ENO (Enolase) in Plasmodium falciparum [Q8IJN7]

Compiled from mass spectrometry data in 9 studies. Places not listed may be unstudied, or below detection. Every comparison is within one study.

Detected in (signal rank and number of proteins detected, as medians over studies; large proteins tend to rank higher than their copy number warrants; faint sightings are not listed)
* stage V gametocytes  no. 3 of 2300 (1 study)
* ookinetes  no. 4 of 1400 (1 study)
* cultured cells  no. 13 of 3500 (3 studies, 8 to 14)
* asexual blood stage (Plasmodium falciparum with Homo sapiens)  no. 19 of 5900 (1 study)
* gametocytes  no. 230 of 3300 (2 studies, 30 to 420)

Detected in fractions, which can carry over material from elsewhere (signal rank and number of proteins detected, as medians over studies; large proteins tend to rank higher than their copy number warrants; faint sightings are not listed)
* gametocytes, 45-60% sucrose fraction  no. 160 of 1700 (1 study)
* gametocytes, 35-45% sucrose fraction  no. 190 of 1700 (1 study)
* gametocytes, 25-35% sucrose fraction  no. 200 of 1600 (1 study)

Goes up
* DPL deletion vs wild type, day 6 [Plasmodium falciparum IGP2 gametocytes in cultured human red blood cells]: 2.2-fold (n=4)
* DPL deletion vs wild type, day 9 [Plasmodium falciparum IGP2 gametocytes in cultured human red blood cells]: 1.8-fold (n=4)

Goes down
* GID1 knockout vs wild type [Plasmodium falciparum parasites in cultured human red blood cells, whole cell lysate]: 1.7-fold (n=5)
* GID2 knockout vs wild type [Plasmodium falciparum parasites in cultured human red blood cells, whole cell lysate]: 4.4-fold (n=5)

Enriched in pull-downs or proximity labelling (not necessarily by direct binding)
* PF3D7_0306100-GFP pull-down vs control beads [GFP-trap pull-downs from nuclear extract of mixed-stage asexual Plasmodium falciparum 3D7 parasites]: 2.1-fold (n=4)